Igfals (Insulin-like growth factor-binding protein complex acid labile subunit), Rattus norvegicus

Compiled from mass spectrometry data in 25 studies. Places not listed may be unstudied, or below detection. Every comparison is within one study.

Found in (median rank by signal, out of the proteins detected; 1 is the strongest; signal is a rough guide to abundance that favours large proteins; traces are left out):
• blood plasma  rank 71 of 230 (3 studies, 65 to 110)
• cerebrospinal fluid  rank 290 of 730 (2 studies, 230 to 350)
• bronchoalveolar lavage fluid  rank 520 of 1100 (1 study)
• cochlea  rank 800 of 2000 (1 study)
• urine  rank 820 of 1900 (1 study)
• left atrium  rank 1900 of 5600 (1 study)
• right atrium  rank 2100 of 5700 (1 study)
• heart left ventricle  rank 1800 of 3600 (2 studies)
• lung  rank 2700 of 7600 (2 studies, 1300 to 4100)
• left ventricle  rank 2300 of 5400 (1 study)
• right ventricle  rank 2600 of 5300 (1 study)
• liver  rank 2300 of 4100 (5 studies, 1900 to 2900)
• heart  rank 2800 of 4600 (5 studies, 1200 to 4000)
• spinal cord  rank 3700 of 7100 (1 study)
• neurointermediate lobe of pituitary  rank 3700 of 7000 (1 study)
• kidney  rank 4000 of 6500 (2 studies, 3300 to 4600)
• glomerulus  rank 3900 of 6200 (1 study)

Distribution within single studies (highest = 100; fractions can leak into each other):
• lung 100, skeletal muscle 27, kidney 24, testis 16

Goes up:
• doxorubicin vs saline [hearts of young Sprague-Dawley rats, males and females pooled]: 4.6-fold (n=6)
• 4 h after 13.5 min ischemia-reperfusion vs early time point, without preconditioning [left ventricular myocardium of adult male Sprague-Dawley rats]: 2.1-fold (n=8)
• 3 h after oleic acid vs before treatment [lung tissue of rats]: 4.8-fold (n=3)
• 6 h after oleic acid vs before treatment [lung tissue of rats]: 3.8-fold (n=3)

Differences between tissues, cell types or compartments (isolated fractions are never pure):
• lung vs kidney [Rattus norvegicus]: 3.8-fold higher (n=4)
• right atrium vs right ventricle [heart tissue of rats]: 1.6-fold higher (n=3)